# NDC80 (Kinetochore protein NDC80 homolog), Gallus gallus [Q76I89]

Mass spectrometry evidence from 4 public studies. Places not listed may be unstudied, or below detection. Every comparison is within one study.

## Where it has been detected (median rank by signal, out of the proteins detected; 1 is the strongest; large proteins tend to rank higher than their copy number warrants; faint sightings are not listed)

DT40 cells  rank 1200 of 5100 (2 studies, 760 to 1500)
bursa of Fabricius (Gallus gallus with Reticuloendotheliosis virus)  rank 2800 of 5600 (1 study)
midbrain  rank 3900 of 5800 (1 study)

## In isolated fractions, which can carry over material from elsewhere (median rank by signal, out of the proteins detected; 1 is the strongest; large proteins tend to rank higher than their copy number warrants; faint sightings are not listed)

DT40 cells, chromatin  rank 1500 of 5700 (1 study)

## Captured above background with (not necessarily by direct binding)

pull-downs of centriolar satellites from sucrose gradient fractions of chicken CEP152 knockout DT40 cells expressing PCM1-GFP; anti-GFP pull-down of PCM1-GFP vs IgG control pull-down, in CEP152 knockout cells: quantified only in anti-GFP PCM1 (n=3)